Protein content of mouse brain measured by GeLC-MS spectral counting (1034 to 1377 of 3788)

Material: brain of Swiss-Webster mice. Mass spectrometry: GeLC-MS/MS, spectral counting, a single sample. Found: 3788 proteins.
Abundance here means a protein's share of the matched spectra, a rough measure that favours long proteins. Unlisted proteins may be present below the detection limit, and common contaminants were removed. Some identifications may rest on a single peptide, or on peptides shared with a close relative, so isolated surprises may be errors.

Psmc1 (26S proteasome regulatory subunit 4) [P62192]: 0.023%; Ppp2r5d (Protein phosphatase 2, regulatory subunit B (B56), delta isoform, isoform CRA_a) [IPI00380331]: 0.023%; Tbcd (Tubulin-specific chaperone D) [Q8BYA0]: 0.023%; Serpina1c (Alpha-1-antitrypsin 1-3) [Q00896]: 0.022%; Adap1 (Centaurin, alpha 1, isoform CRA_b) [IPI00225993]: 0.022%; Atcay (Caytaxin) [Q8BHE3]: 0.022%; Mycbp2 (E3 ubiquitin-protein ligase MYCBP2) [Q7TPH6]: 0.022%; Mars (Methionyl-tRNA synthetase, cytoplasmic) [IPI00461469]: 0.022%; Nipsnap3a (Protein NipSnap homolog 3A) [IPI00132444]: 0.022%; Rap2b (Ras-related protein Rap-2b) [P61226]: 0.022%; IPI00894941 (F-box only protein 2): 0.022%; Vamp3 (Vesicle-associated membrane protein 3) [P63024]: 0.022%.
Ppme1 (Protein phosphatase methylesterase 1) [Q8BVQ5]: 0.022%; Fam49a (Protein FAM49A) [IPI00222044]: 0.022%; Phb2 (Prohibitin-2) [O35129]: 0.022%; Blvrb (Flavin reductase (NADPH)) [Q923D2]: 0.022%; Cpe (Carboxypeptidase E) [Q00493]: 0.022%; Dock1 (Dedicator of cytokinesis protein 1) [Q8BUR4]: 0.022%; Ndrg3 (Protein NDRG3) [Q9QYF9]: 0.022%; Prkacb (cAMP-dependent protein kinase catalytic subunit beta) [P68181]: 0.022%; Ubap2l (Ubiquitin-associated protein 2-like) [Q80X50]: 0.022%; Tceb2 (Transcription elongation factor B polypeptide 2) [IPI00131224]: 0.022%; Nsfl1c (NSFL1 cofactor p47) [Q9CZ44]: 0.022%; Psmc4 (26S proteasome regulatory subunit 6B) [P54775]: 0.022%.
Tpm1 (Tropomyosin alpha-1 chain) [P58771]: 0.022%; Rbp1 (Retinol-binding protein 1) [Q00915]: 0.022%; Tsfm (Elongation factor Ts, mitochondrial) [Q9CZR8]: 0.022%; Sh3gl1 (Endophilin-A2) [Q62419]: 0.022%; Rab1b (Ras-related protein Rab-1B) [Q9D1G1]: 0.022%; Abca2 (ATP-binding cassette sub-family A member 2) [P41234]: 0.022%; Psmd6 (26S proteasome non-ATPase regulatory subunit 6) [Q99JI4]: 0.022%; Gm10145 (similar to LOC446231 protein) [IPI00116718]: 0.022%; Psmb6 (Proteasome subunit beta type-6) [Q60692]: 0.022%; Itgav (Integrin alpha-V) [P43406]: 0.022%; Uba6 (Ubiquitin-like modifier-activating enzyme 6) [Q8C7R4]: 0.022%; Acp1 (Low molecular weight phosphotyrosine protein phosphatase) [Q9D358]: 0.022%.
Erp44 (Endoplasmic reticulum resident protein 44) [Q9D1Q6]: 0.022%; Rhob (Rho-related GTP-binding protein RhoB) [P62746]: 0.022%; Pdhx (Pyruvate dehydrogenase protein X component, mitochondrial) [Q8BKZ9]: 0.022%; Ddt (D-dopachrome decarboxylase) [O35215]: 0.022%; Idh2 (Isocitrate dehydrogenase [NADP], mitochondrial) [P54071]: 0.022%; Ak3l1 (Adenylate kinase isoenzyme 4, mitochondrial) [IPI00125035]: 0.022%; Ubr3 (E3 ubiquitin-protein ligase UBR3) [Q5U430]: 0.022%; Exoc5 (Exocyst complex component 5) [Q3TPX4]: 0.022%; Cops4 (COP9 signalosome complex subunit 4) [O88544]: 0.022%; Rasgrf1 (Ras-specific guanine nucleotide-releasing factor 1) [P27671]: 0.021%; Hibch (3-hydroxyisobutyryl-CoA hydrolase, mitochondrial) [Q8QZS1]: 0.021%; Ppp2r2a (Serine/threonine-protein phosphatase 2A 55 kDa regulatory subunit B alpha isoform) [Q6P1F6]: 0.021%.
Wdr37 (WD repeat-containing protein 37) [Q8CBE3]: 0.021%; Ppp5c (Serine/threonine-protein phosphatase 5) [Q60676]: 0.021%; Csnk2b (Casein kinase II subunit beta) [P67871]: 0.021%; Smg1 (Serine/threonine-protein kinase SMG1) [Q8BKX6]: 0.021%; Gdap1 (Ganglioside-induced differentiation-associated protein 1) [O88741]: 0.021%; Mecr (Enoyl-[acyl-carrier-protein] reductase, mitochondrial) [Q9DCS3]: 0.021%; Gsto1 (Glutathione S-transferase omega-1) [O09131]: 0.021%; Epha4 (Ephrin type-A receptor 4) [Q03137]: 0.021%; Prmt5 (Protein arginine N-methyltransferase 5) [Q8CIG8]: 0.021%; Acadvl (Very long-chain specific acyl-CoA dehydrogenase, mitochondrial) [P50544]: 0.021%; Gspt1 (Eukaryotic peptide chain release factor GTP-binding subunit ERF3A) [Q8R050]: 0.021%; 6330407J23Rik (Uncharacterized protein C6orf174 homolog) [IPI00403618]: 0.021%.
Ubxn6 (UBX domain-containing protein 6) [Q99PL6]: 0.021%; Acacb (Acetyl-CoA carboxylase 2) [E9Q4Z2]: 0.021%; Slc6a1 (Sodium- and chloride-dependent GABA transporter 1) [P31648]: 0.021%; Mapk3 (Mitogen-activated protein kinase 3) [Q63844]: 0.021%; Vps26a (Vacuolar protein sorting-associated protein 26A) [P40336]: 0.021%; Acss2 (Acetyl-coenzyme A synthetase, cytoplasmic) [Q9QXG4]: 0.021%; Grhpr (Glyoxylate reductase/hydroxypyruvate reductase) [Q91Z53]: 0.021%; D030016E14Rik (UPF0636 protein C4orf41 homolog) [IPI00409255]: 0.021%; Apeh (Acylamino-acid-releasing enzyme) [Q8R146]: 0.021%; Mccc1 (Methylcrotonoyl-CoA carboxylase subunit alpha, mitochondrial) [Q99MR8]: 0.021%; Myl6 (Myosin light polypeptide 6) [Q60605]: 0.021%; 1300010F03Rik (Uncharacterized protein KIAA0564 homolog) [IPI00850133]: 0.021%.
Mtpn (Myotrophin) [P62774]: 0.021%; Eif4b (Eukaryotic translation initiation factor 4B) [Q8BGD9]: 0.021%; Sae1 (SUMO-activating enzyme subunit 1) [Q9R1T2]: 0.021%; Vat1 (Synaptic vesicle membrane protein VAT-1 homolog) [Q62465]: 0.021%; Gng2 (Guanine nucleotide-binding protein G(I)/G(S)/G(O) subunit gamma-2) [P63213]: 0.021%; Dbnl (Drebrin-like protein) [Q62418]: 0.021%; Ptk2 (Focal adhesion kinase 1) [P34152]: 0.021%; Dhx15 (ATP-dependent RNA helicase DHX15) [O35286]: 0.02%; Auh (Methylglutaconyl-CoA hydratase, mitochondrial) [Q9JLZ3]: 0.02%; Grpel1 (GrpE protein homolog 1, mitochondrial) [Q99LP6]: 0.02%; Clptm1 (Putative lipid scramblase CLPTM1) [Q8VBZ3]: 0.02%; Rps19 (Small ribosomal subunit protein eS19) [Q9CZX8]: 0.02%.
Reep5 (Receptor expression-enhancing protein 5) [Q60870]: 0.02%; Hook3 (Protein Hook homolog 3) [Q8BUK6]: 0.02%; Nt5c (5'(3')-deoxyribonucleotidase, cytosolic type) [Q9JM14]: 0.02%; Picalm (Phosphatidylinositol-binding clathrin assembly protein) [Q7M6Y3]: 0.02%; Rhog (Rho-related GTP-binding protein RhoG) [P84096]: 0.02%; B230208H17Rik (Putative GTP-binding protein Parf) [IPI00349069]: 0.02%; Bpnt1 (3'(2'),5'-bisphosphate nucleotidase 1) [Q9Z0S1]: 0.02%; Vac14 (Protein VAC14 homolog) [Q80WQ2]: 0.02%; Ak2 (Adenylate kinase 2, mitochondrial) [Q9WTP6]: 0.02%; Sfxn5 (Sideroflexin-5) [Q925N0]: 0.02%; Nbas (Nbas protein) [IPI00625346]: 0.02%; Slc32a1 (Vesicular inhibitory amino acid transporter) [O35633]: 0.02%.
Drg2 (Developmentally-regulated GTP-binding protein 2) [Q9QXB9]: 0.02%; Gart (Trifunctional purine biosynthetic protein adenosine-3) [Q64737]: 0.02%; Hdgf (Hepatoma-derived growth factor) [P51859]: 0.02%; Txnrd1 (Thioredoxin reductase 1, cytoplasmic) [Q9JMH6]: 0.02%; Odz1 (Odd Oz/ten-m homolog 1) [IPI00605812]: 0.02%; C2cd2l (Phospholipid transfer protein C2CD2L) [Q80X80]: 0.02%; Mtap7d1 (MAP7 domain-containing protein 1) [IPI00282957]: 0.02%; Cdh2 (Cadherin-2) [P15116]: 0.02%; Atxn10 (Ataxin-10) [P28658]: 0.02%; Kcnab2 (Voltage-gated potassium channel subunit beta-2) [P62482]: 0.02%; Pex5l (PEX5-related protein) [Q8C437]: 0.02%; Dci (3,2-trans-enoyl-CoA isomerase, mitochondrial) [IPI00114416]: 0.02%.
Apoa1bp (Apolipoprotein A-I-binding protein) [IPI00170307]: 0.02%; Pdia6 (Protein disulfide-isomerase A6) [Q922R8]: 0.02%; Epdr1 (Mammalian ependymin-related protein 1) [Q99M71]: 0.02%; Fis1 (Mitochondrial fission 1 protein) [Q9CQ92]: 0.02%; Pabpc1 (Polyadenylate-binding protein 1) [P29341]: 0.019%; Itgb1 (Integrin beta-1) [P09055]: 0.019%; Klraq1 (KLRAQ motif-containing protein 1) [IPI00308333]: 0.019%; Ubqln2 (Ubiquilin-2) [Q9QZM0]: 0.019%; D10Wsu52e (UPF0027 protein C22orf28 homolog) [IPI00116850]: 0.019%; Ndufa13 (NADH dehydrogenase [ubiquinone] 1 alpha subcomplex subunit 13) [Q9ERS2]: 0.019%; Pcyox1 (Prenylcysteine oxidase 1) [Q9CQF9]: 0.019%; Acox1 (Peroxisomal acyl-coenzyme A oxidase 1) [Q9R0H0]: 0.019%.
Palm (Paralemmin-1) [Q9Z0P4]: 0.019%; Clu (Clusterin) [Q06890]: 0.019%; Tfg (Trk-fused) [IPI00880411]: 0.019%; 1110049F12Rik (UPF0424 protein C1orf128 homolog) [IPI00309077]: 0.019%; Mink1 (Misshapen-like kinase 1) [Q9JM52]: 0.019%; Tmem132a (Transmembrane protein 132A) [Q922P8]: 0.019%; Ap3b1 (AP-3 complex subunit beta-1) [Q9Z1T1]: 0.019%; Ubr1 (E3 ubiquitin-protein ligase UBR1) [O70481]: 0.019%; Tsn (Translin) [Q62348]: 0.019%; Ptprf (Receptor-type tyrosine-protein phosphatase F) [A2A8L5]: 0.019%; Uqcrc2 (Cytochrome b-c1 complex subunit 2, mitochondrial) [Q9DB77]: 0.019%; Scp2 (Sterol carrier protein 2) [P32020]: 0.019%.
Ggt7 (Glutathione hydrolase 7) [Q99JP7]: 0.019%; Skiv2l (superkiller viralicidic activity 2-like) [IPI00454140]: 0.019%; Fkbp3 (Peptidyl-prolyl cis-trans isomerase FKBP3) [Q62446]: 0.019%; Ppfia2 (Liprin-alpha-2) [Q8BSS9]: 0.019%; Map2k4 (Dual specificity mitogen-activated protein kinase kinase 4) [P47809]: 0.019%; Aldh7a1 (Alpha-aminoadipic semialdehyde dehydrogenase) [Q9DBF1]: 0.019%; Ppp1r7 (Protein phosphatase 1 regulatory subunit 7) [Q3UM45]: 0.019%; A230046K03Rik (UPF0681 protein KIAA1033) [IPI00831049]: 0.019%; Vdac3 (Non-selective voltage-gated ion channel VDAC3) [Q60931]: 0.019%; Ndufa9 (NADH dehydrogenase [ubiquinone] 1 alpha subcomplex subunit 9, mitochondrial) [Q9DC69]: 0.019%; Cnrip1 (CB1 cannabinoid receptor-interacting protein 1) [Q5M8N0]: 0.019%; Tom1l2 (TOM1-like protein 2) [Q5SRX1]: 0.019%.
Cend1 (Cell cycle exit and neuronal differentiation protein 1) [Q9JKC6]: 0.019%; Enoph1 (Enolase-phosphatase E1) [Q8BGB7]: 0.019%; Aldh1b1 (Aldehyde dehydrogenase X, mitochondrial) [Q9CZS1]: 0.019%; Arhgef7 (Rho guanine nucleotide exchange factor 7) [Q9ES28]: 0.019%; Arfgap1 (ADP-ribosylation factor GTPase-activating protein 1) [Q9EPJ9]: 0.019%; Dip2a (Disco-interacting protein 2 homolog A) [Q8BWT5]: 0.019%; Rgs7 (Regulator of G-protein signaling 7) [O54829]: 0.019%; Kctd12 (BTB/POZ domain-containing protein KCTD12) [Q6WVG3]: 0.019%; Sh3bgrl (Adapter Sh3bgrl) [Q9JJU8]: 0.019%; Nme3 (Nucleoside diphosphate kinase 3) [Q9WV85]: 0.019%; Sar1a (Small COPII coat GTPase SAR1A) [P36536]: 0.019%; Strap (Serine-threonine kinase receptor-associated protein) [Q9Z1Z2]: 0.019%.
Abce1 (ATP-binding cassette sub-family E member 1) [P61222]: 0.019%; Bcr (Breakpoint cluster region protein) [Q6PAJ1]: 0.019%; Exoc8 (Exocyst complex component 8) [Q6PGF7]: 0.019%; Gamt (Guanidinoacetate N-methyltransferase) [O35969]: 0.019%; Ndufb7 (NADH dehydrogenase [ubiquinone] 1 beta subcomplex subunit 7) [Q9CR61]: 0.019%; Cplx2 (Complexin-2) [P84086]: 0.019%; Pycr2 (Pyrroline-5-carboxylate reductase 2) [Q922Q4]: 0.019%; Lingo1 (Leucine-rich repeat and immunoglobulin-like domain-containing nogo receptor-interacting protein 1) [Q9D1T0]: 0.019%; Ddah2 (Putative hydrolase DDAH2) [Q99LD8]: 0.019%; Herc2 (E3 ubiquitin-protein ligase HERC2) [Q4U2R1]: 0.019%; Fat3 (Protocadherin Fat 3) [Q8BNA6]: 0.019%; Plcl1 (Inactive phospholipase C-like protein 1) [Q3USB7]: 0.019%.
Cbr3 (Carbonyl reductase [NADPH] 3) [Q8K354]: 0.019%; Agap2 (Arf-GAP with GTPase, ANK repeat and PH domain-containing protein 2) [Q3UHD9]: 0.019%; Rab6b (Ras-related protein Rab-6B) [P61294]: 0.019%; Eif2s1 (Eukaryotic translation initiation factor 2 subunit 1) [Q6ZWX6]: 0.019%; Usp14 (Ubiquitin carboxyl-terminal hydrolase 14) [Q9JMA1]: 0.019%; Hsd17b11 (Estradiol 17-beta-dehydrogenase 11) [Q9EQ06]: 0.019%; Apoa1 (Apolipoprotein A-I) [Q00623]: 0.019%; Gnai1 (Guanine nucleotide-binding protein G(i) subunit alpha-1) [B2RSH2]: 0.019%; Dcps (m7GpppX diphosphatase) [Q9DAR7]: 0.019%; Rps4x (Small ribosomal subunit protein eS4) [P62702]: 0.019%; Mpi (Mannose-6-phosphate isomerase) [Q924M7]: 0.019%; Uchl4 (Ubiquitin carboxyl-terminal hydrolase isozyme L4) [P58321]: 0.019%.
Sub1 (Activated RNA polymerase II transcriptional coactivator p15) [P11031]: 0.019%; Cacna2d1 (Voltage-dependent calcium channel subunit alpha-2/delta-1) [O08532]: 0.019%; Rab11fip5 (Rab11 family-interacting protein 5) [Q8R361]: 0.019%; Sec23ip (SEC23-interacting protein) [Q6NZC7]: 0.019%; Sec16a (Protein transport protein Sec16A) [E9QAT4]: 0.019%; Clpp (ATP-dependent Clp protease proteolytic subunit, mitochondrial) [O88696]: 0.019%; Farsb (Phenylalanine--tRNA ligase beta subunit) [Q9WUA2]: 0.019%; C3 (Complement C3) [P01027]: 0.019%; Pvalb (Parvalbumin alpha) [P32848]: 0.019%; Psmd12 (26S proteasome non-ATPase regulatory subunit 12) [Q9D8W5]: 0.019%; Adss (Adenylosuccinate synthetase isozyme 2) [IPI00135969]: 0.019%; Arf6 (ADP-ribosylation factor 6) [P62331]: 0.019%.
Asna1 (Arsenical pump-driving ATPase) [IPI00624501]: 0.019%; Sacm1l (Phosphatidylinositol-3-phosphatase SAC1) [Q9EP69]: 0.019%; Aspa (Aspartoacylase) [Q8R3P0]: 0.019%; Cars (Cysteinyl-tRNA synthetase, cytoplasmic) [IPI00331422]: 0.019%; Supt5h (Transcription elongation factor SPT5) [O55201]: 0.019%; Sart3 (Spliceosome associated factor 3, U4/U6 recycling protein) [Q9JLI8]: 0.019%; Ndufs3 (NADH dehydrogenase [ubiquinone] iron-sulfur protein 3, mitochondrial) [Q9DCT2]: 0.019%; Hrsp12 (Ribonuclease UK114) [IPI00130640]: 0.019%; Wfs1 (Wolframin) [P56695]: 0.019%; Gpsn2 (Synaptic glycoprotein SC2) [IPI00262743]: 0.019%; Gapdhs (Glyceraldehyde-3-phosphate dehydrogenase, testis-specific) [Q64467]: 0.019%; Ranbp1 (Ran-specific GTPase-activating protein) [P34022]: 0.019%.
Nudt3 (Diphosphoinositol polyphosphate phosphohydrolase 1) [Q9JI46]: 0.019%; Rps6ka1 (Ribosomal protein S6 kinase alpha-1) [P18653]: 0.019%; Cltb (Clathrin light chain B) [Q6IRU5]: 0.019%; Tnpo3 (Transportin-3) [Q6P2B1]: 0.019%; Hmgb2 (High mobility group protein B2) [P30681]: 0.019%; Atxn2l (Ataxin-2-like protein) [Q7TQH0]: 0.019%; 5730469M10Rik (Uncharacterized protein C10orf58 homolog) [IPI00187272]: 0.019%; Strn3 (Striatin-3) [Q9ERG2]: 0.019%; Pin1 (Peptidyl-prolyl cis-trans isomerase NIMA-interacting 1) [Q9QUR7]: 0.019%; Lzic (Protein LZIC) [Q8K3C3]: 0.018%; Osbpl8 (Oxysterol-binding protein-related protein 8) [B9EJ86]: 0.018%; Ipo4 (Importin-4) [Q8VI75]: 0.018%.
Ampd2 (AMP deaminase 2) [Q9DBT5]: 0.018%; Cc2d1a (Coiled-coil and C2 domain-containing protein 1A) [Q8K1A6]: 0.018%; Xpo5 (Exportin-5) [Q924C1]: 0.018%; Arf5 (ADP-ribosylation factor 5) [P84084]: 0.018%; Kif1b (Kinesin-like protein KIF1B) [Q60575]: 0.018%; Eif3c (Eukaryotic translation initiation factor 3 subunit C) [Q8R1B4]: 0.018%; G6pdx (Glucose-6-phosphate 1-dehydrogenase X) [Q00612]: 0.018%; Dynlrb1 (Dynein light chain roadblock-type 1) [P62627]: 0.018%; Cryz (Quinone oxidoreductase) [P47199]: 0.018%; Trip11 (thyroid hormone receptor interactor 11) [IPI00380829]: 0.018%; Stx12 (Syntaxin-12) [Q9ER00]: 0.018%; Tsc1 (Hamartin) [Q9EP53]: 0.018%.
Fnbp1 (Formin-binding protein 1) [Q80TY0]: 0.018%; Necap1 (Adaptin ear-binding coat-associated protein 1) [Q9CR95]: 0.018%; Vps18 (Vacuolar protein sorting-associated protein 18 homolog) [Q8R307]: 0.018%; Rasl2-9 (GTP-binding nuclear protein Ran, testis-specific isoform) [Q61820]: 0.018%; Snx12 (Sorting nexin-12) [O70493]: 0.018%; Golga2 (Golgin subfamily A member 2) [Q921M4]: 0.018%; Fam162a (Protein FAM162A) [Q9D6U8]: 0.018%; Afg3l2 (Mitochondrial inner membrane m-AAA protease component AFG3L2) [Q8JZQ2]: 0.018%; BC033915 (serine/threonine-protein kinase QSK) [IPI00453673]: 0.018%; Dtd1 (D-aminoacyl-tRNA deacylase 1) [Q9DD18]: 0.018%; Acot9 (Acyl-coenzyme A thioesterase 9, mitochondrial) [Q9R0X4]: 0.018%; Sdhc (Succinate dehydrogenase cytochrome b560 subunit, mitochondrial) [Q9CZB0]: 0.018%.
6430548M08Rik (Uncharacterized protein KIAA0513) [IPI00377731]: 0.018%; Cops6 (COP9 signalosome complex subunit 6) [O88545]: 0.018%; Cfl2 (Cofilin-2) [P45591]: 0.018%; Prkcsh (Glucosidase 2 subunit beta) [O08795]: 0.018%; Coq9 (Ubiquinone biosynthesis protein COQ9, mitochondrial) [Q8K1Z0]: 0.018%; Strn4 (Striatin-4) [P58404]: 0.018%; Gstp1 (Glutathione S-transferase P 1) [P19157]: 0.018%; Rptor (Regulatory-associated protein of mTOR) [Q8K4Q0]: 0.018%; Psmd7 (26S proteasome non-ATPase regulatory subunit 7) [P26516]: 0.018%; Eif3l (Eukaryotic translation initiation factor 3 subunit L) [Q8QZY1]: 0.018%; Rnf160 (RING finger protein 160) [IPI00347336]: 0.018%; Eml1 (Echinoderm microtubule-associated protein-like 1) [Q05BC3]: 0.018%.
Hddc2 (5'-deoxynucleotidase HDDC2) [Q3SXD3]: 0.018%; Rasa1 (RAS p21 protein activator 1) [IPI00130621]: 0.018%; Mesdc2 (Mesoderm development candidate 2) [IPI00349285]: 0.018%; Bat2 (Large proline-rich protein BAT2) [IPI00380722]: 0.018%; Rangap1 (Ran GTPase-activating protein 1) [P46061]: 0.018%; Arhgap1 (Rho GTPase-activating protein 1) [Q5FWK3]: 0.018%; Phb (Prohibitin) [IPI00133440]: 0.018%; Exoc3 (Exocyst complex component 3) [Q6KAR6]: 0.018%; Atp5l (Putative uncharacterized protein) [IPI00133342]: 0.018%; Coro1b (Coronin-1B) [Q9WUM3]: 0.018%; Gstk1 (Glutathione S-transferase kappa 1) [Q9DCM2]: 0.018%; Dab2ip (Disabled homolog 2-interacting protein) [Q3UHC7]: 0.018%.
Ppib (Peptidyl-prolyl cis-trans isomerase B) [P24369]: 0.018%; Hdac6 (Protein deacetylase HDAC6) [Q9Z2V5]: 0.018%; Gnas (Guanine nucleotide-binding protein G(s) subunit alpha isoforms short) [IPI00119853]: 0.018%; Plch2 (1-phosphatidylinositol 4,5-bisphosphate phosphodiesterase eta-2) [A2AP18]: 0.018%; Vamp1 (Vesicle-associated membrane protein 1) [Q62442]: 0.018%; Ociad1 (OCIA domain-containing protein 1) [Q9CRD0]: 0.018%; Mfn2 (Mitofusin-2) [Q80U63]: 0.018%; Pmm1 (Phosphomannomutase 1) [O35621]: 0.018%; Ctnnd1 (Catenin delta-1) [P30999]: 0.018%; Lin7a (Protein lin-7 homolog A) [Q8JZS0]: 0.018%; Aimp1 (Aminoacyl tRNA synthase complex-interacting multifunctional protein 1) [P31230]: 0.018%; Mpp3 (MAGUK p55 subfamily member 3) [O88910]: 0.018%.
LOC100044177 (Ezrin) [IPI00330862]: 0.018%; Rb1cc1 (RB1-inducible coiled-coil protein 1) [Q9ESK9]: 0.018%; Dync1li2 (Cytoplasmic dynein 1 light intermediate chain 2) [Q6PDL0]: 0.018%; Lgi1 (Leucine-rich glioma-inactivated protein 1) [Q9JIA1]: 0.018%; Pak2 (Serine/threonine-protein kinase PAK 2) [Q8CIN4]: 0.018%; Ap1m1 (AP-1 complex subunit mu-1) [P35585]: 0.017%; Ptprj (Receptor-type tyrosine-protein phosphatase eta) [Q64455]: 0.017%; Gltp (Glycolipid transfer protein) [Q9JL62]: 0.017%; Apex1 (DNA repair nuclease/redox regulator APEX1) [P28352]: 0.017%; EG628438 (CPN10-like protein) [IPI00120045]: 0.017%; Nans (N-acetylneuraminate-9-phosphate synthase) [Q99J77]: 0.017%; Robo2 (Roundabout homolog 2) [Q7TPD3]: 0.017%.
Tbcb (Tubulin-folding cofactor B) [Q9D1E6]: 0.017%; Lypla1 (Acyl-protein thioesterase 1) [P97823]: 0.017%; Btf3l4 (Transcription factor BTF3 homolog 4) [Q9CQH7]: 0.017%; Ptma (Prothymosin alpha) [P26350]: 0.017%; Anp32e (Acidic leucine-rich nuclear phosphoprotein 32 family member E) [P97822]: 0.017%; Arcn1 (Coatomer subunit delta) [Q5XJY5]: 0.017%; Dctn3 (Dynactin subunit 3) [Q9Z0Y1]: 0.017%; Aimp2 (Aminoacyl tRNA synthase complex-interacting multifunctional protein 2) [Q8R010]: 0.017%; Cisd1 (CDGSH iron-sulfur domain-containing protein 1) [Q91WS0]: 0.017%; Rplp2 (Large ribosomal subunit protein P2) [P99027]: 0.017%; Fmnl1 (Formin-like protein 1) [Q9JL26]: 0.017%; Sar1b (Small COPII coat GTPase SAR1B) [Q9CQC9]: 0.017%.
Abcb7 (Iron-sulfur clusters transporter ABCB7, mitochondrial) [Q61102]: 0.017%; Padi2 (Protein-arginine deiminase type-2) [Q08642]: 0.017%; Ado (2-aminoethanethiol dioxygenase) [Q6PDY2]: 0.017%; Stx6 (Syntaxin-6) [Q9JKK1]: 0.017%; Prpf8 (Pre-mRNA-processing-splicing factor 8) [Q99PV0]: 0.017%; Ube2k (Ubiquitin-conjugating enzyme E2 K) [P61087]: 0.017%; Utrn (utrophin) [IPI00353420]: 0.017%; Lin7b (Protein lin-7 homolog B) [O88951]: 0.017%; Mug1 (Murinoglobulin-1) [P28665]: 0.017%; Kras (GTPase KRas) [P32883]: 0.017%; Ehd3 (EH domain-containing protein 3) [Q9QXY6]: 0.017%; Arf1 (ADP-ribosylation factor 1) [P84078]: 0.017%.
Dctn4 (Dynactin subunit 4) [Q8CBY8]: 0.017%; Cab39 (Calcium-binding protein 39) [Q06138]: 0.017%; Akr7a5 (Aflatoxin B1 aldehyde reductase member 2) [IPI00331490]: 0.017%; Rnmt (mRNA cap guanine-N(7) methyltransferase) [Q9D0L8]: 0.017%; Rhot1 (Mitochondrial Rho GTPase 1) [Q8BG51]: 0.017%; Asah1 (Acid ceramidase) [Q9WV54]: 0.017%; Ace (Angiotensin-converting enzyme) [P09470]: 0.017%; Fahd1 (Oxaloacetate tautomerase FAHD1, mitochondrial) [Q8R0F8]: 0.017%; Paics (Bifunctional phosphoribosylaminoimidazole carboxylase/phosphoribosylaminoimidazole succinocarboxamide synthetase) [Q9DCL9]: 0.017%; Slc25a18 (Mitochondrial glutamate carrier 2) [Q9DB41]: 0.017%; Gnb5 (Guanine nucleotide-binding protein subunit beta-5) [P62881]: 0.017%; Dlg2 (Disks large homolog 2) [Q91XM9]: 0.017%.
Rbbp9 (Serine hydrolase RBBP9) [O88851]: 0.017%; Hgs (Hepatocyte growth factor-regulated tyrosine kinase substrate) [Q99LI8]: 0.017%; Aadacl1 (Arylacetamide deacetylase-like 1) [IPI00403586]: 0.017%; Nlgn2 (Neuroligin-2) [Q69ZK9]: 0.017%; Ahi1 (Jouberin) [Q8K3E5]: 0.017%; LOC100044212 (guanylate cyclase 1, soluble, alpha 2) [IPI00658782]: 0.017%; Pccb (Propionyl-CoA carboxylase beta chain, mitochondrial) [Q99MN9]: 0.017%; Rab12 (Ras-related protein Rab-12) [P35283]: 0.017%; Gtf2i (General transcription factor II-I) [Q9ESZ8]: 0.017%; Cops7a (COP9 signalosome complex subunit 7a) [Q9CZ04]: 0.017%; Wbp2 (WW domain-binding protein 2) [P97765]: 0.017%; Map2k2 (Dual specificity mitogen-activated protein kinase kinase 2) [Q63932]: 0.017%.
Lrrc59 (Leucine-rich repeat-containing protein 59) [Q922Q8]: 0.017%; Ide (Insulin-degrading enzyme) [Q9JHR7]: 0.017%; Rras2 (Ras-related protein R-Ras2) [P62071]: 0.017%; Nedd8 (Ubiquitin-like protein NEDD8) [P29595]: 0.017%; Abhd12 (Lysophosphatidylserine lipase ABHD12) [Q99LR1]: 0.017%; St13 (Hsc70-interacting protein) [Q99L47]: 0.017%; Cul9 (Cullin-9) [Q80TT8]: 0.017%; Pafah1b3 (Platelet-activating factor acetylhydrolase IB subunit alpha1) [Q61205]: 0.016%.